## CMPK1 (UMP-CMP kinase), Equus caballus [F7D3E3]

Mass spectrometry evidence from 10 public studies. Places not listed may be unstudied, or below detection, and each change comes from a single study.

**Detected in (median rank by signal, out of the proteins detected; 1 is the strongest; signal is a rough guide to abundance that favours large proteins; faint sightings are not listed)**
endometrium — #98 of 2000 (1 study)
yolk sac fluid — #230 of 660 (1 study)
common digital extensor tendon — #640 of 3800 (1 study)
superficial digital flexor tendon — #720 of 4600 (1 study)
deep digital flexor tendon — #770 of 3900 (1 study)
articular cartilage — #720 of 3000 (1 study)
dental pulp — #460 of 880 (1 study)
seminal plasma — #390 of 550 (1 study)
right ventricle — #1200 of 4600 (1 study)
left ventricle — #1000 of 3600 (2 studies, 910 to 1200)
right atrium — #1100 of 3900 (2 studies, 1000 to 1100)
myofibroblasts — #1100 of 3200 (1 study)
left atrium — #1100 of 3100 (3 studies, 360 to 1100)